Mus musculus Tyrobp TYRO protein tyrosine kinase-binding protein

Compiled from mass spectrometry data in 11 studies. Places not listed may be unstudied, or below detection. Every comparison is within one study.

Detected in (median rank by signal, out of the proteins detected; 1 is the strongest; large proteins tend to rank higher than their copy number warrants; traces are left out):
- immortalized bone marrow-derived macrophages  no. 1900 of 5100 (1 study)
- bone marrow-derived dendritic cells  no. 2100 of 3200 (1 study)
- Hoxb8-derived macrophages  no. 2600 of 4300 (1 study)
- osteoclasts  no. 2400 of 3500 (1 study)
- microglia  no. 3700 of 7800 (2 studies, 2200 to 5200)
- hematopoietic progenitor cells  no. 3600 of 6600 (1 study)
- peritoneal macrophages  no. 4200 of 6800 (1 study)

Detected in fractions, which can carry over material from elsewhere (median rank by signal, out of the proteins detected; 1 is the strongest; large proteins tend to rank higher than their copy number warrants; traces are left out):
- RAW264.7 cells, phagosomes  no. 390 of 2800 (1 study)

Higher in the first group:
- CCl4 vs olive oil control, in liver of male C57BL/6 mice: 2.5x (n=3)
- Pkp2 conditional knockout vs control, in right ventricle of mice: 1.6x (n=5)

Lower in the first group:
- NPLC0393 vs no NPLC0393, both with CCl4, in liver of male C57BL/6 mice: 1.8x (n=3)
- IFN-γ activation vs resting, in phagosomes isolated from RAW264.7 mouse macrophages: 1.6x (n=3)